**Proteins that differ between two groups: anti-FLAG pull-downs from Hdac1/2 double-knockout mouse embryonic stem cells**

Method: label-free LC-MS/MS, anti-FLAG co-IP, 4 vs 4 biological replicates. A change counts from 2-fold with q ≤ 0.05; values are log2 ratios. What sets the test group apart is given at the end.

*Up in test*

| symbol | protein id | log2 fold change |
| --- | --- | --- |
| Myo1c | Q9WTI7 | +3.8 |
| Myh9 | Q8VDD5 | +2.6 |
| Myh10 | Q61879 | +2.2 |
| Myl6 | Q60605 | +2.1 |
| Myo6 | Q64331 | +2.0 |
| Actg1 | P63260 | +1.7 |

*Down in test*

| gene | accession | log2 fold change |
| --- | --- | --- |
| Parp1 | P11103 | -3.8 |
| Gatad2b | Q8VHR5 | -3.5 |
| Mta1 | F8WHY8 | -3.4 |
| Znf423 | Q80TS5 | -3.3 |
| Gse1 | Q3U3C9 | -3.2 |
| Phf21a | Q6ZPK0 | -2.7 |
| Rcor2 | Q8C796 | -2.7 |
| Mta3 | Q924K8 | -2.6 |
| Cdk2ap1 | O35207 | -2.4 |
| Znf516 | Q7TSH3 | -2.3 |
| Chd4 | E9QAS4 | -2.3 |
| Zmym3 | Q9JLM4 | -2.3 |
| Hmg20b | Q9Z104 | -2.2 |
| Mideas | E9Q2I4 | -2.2 |
| Rbbp4 | Q60972 | -1.9 |
| Znf219 | Q6IQX8 | -1.9 |
| Mbd3 | Q9Z2D8 | -1.9 |
| Znf296 | E9Q6W4 | -1.8 |
| Mta2 | Q9R190 | -1.8 |
| Trim28 | Q62318 | -1.8 |
| Gatad2a | Q8CHY6 | -1.8 |
| Wdr5 | P61965 | -1.7 |
| Hmg20a | Q9DC33 | -1.7 |
| Kdm1a | Q6ZQ88 | -1.7 |
| Bahcc1 | Q3UHR0 | -1.6 |
| Rcor1 | Q8CFE3 | -1.6 |
| Hdac2 | P70288 | -1.4 |
| Rbbp7 | Q60973 | -1.3 |
| Kpna3 | O35344 | -1.3 |
| Ran | P62827 | -1.2 |
| Zmym2 | Q9CU65 | -1.1 |
| Sall4 | Q8BX22 | -1.1 |
| Mier1 | Q5UAK0 | -1.0 |
| Nfatc2ip | O09130 | -1.0 |
| Hdac1 | O09106 | -1.0 |
| Ehmt1 | Q5DW34 | -1.0 |

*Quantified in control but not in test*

| gene | accession | replicates detected |
| --- | --- | --- |
| Znf462 | B1AWL2 | 4/4 |
| Cbx3 | P23198 | 4/4 |

What differed: HDAC1 E63R-Flag vs wild-type HDAC1-Flag pull-down. HDAC1 is incorporated into its corepressor complexes through contacts with ELM2–SANT domain proteins or with SIN3. Glutamate 63 lies on the HDAC1 surface used by these partners and was chosen from structures as a candidate for selectively disrupting some complexes. In mouse embryonic stem cells with deleted endogenous Hdac1 and Hdac2, Flag-tagged HDAC1 carrying E63R was expressed. Anti-Flag pull-downs from these cells are compared with pull-downs of Flag-tagged wild-type HDAC1.

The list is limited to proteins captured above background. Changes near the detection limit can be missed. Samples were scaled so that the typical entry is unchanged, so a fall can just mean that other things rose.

Among the largest losses are NuRD subunits such as MTA1 and GATAD2B, together with PARP1. CoREST-associated proteins (RCOR1/2, KDM1A, PHF21A, HMG20A/B, GSE1) span a wide range, from about 3-fold (RCOR1) to about 9-fold (GSE1). MIDEAS and MIER1 are reduced more moderately. The mutant bait was recovered at roughly 2.5-fold below the wild-type level, so decreases of two- to three-fold may largely reflect less bait rather than weaker binding. The rise in myosins and actin is probably bead background.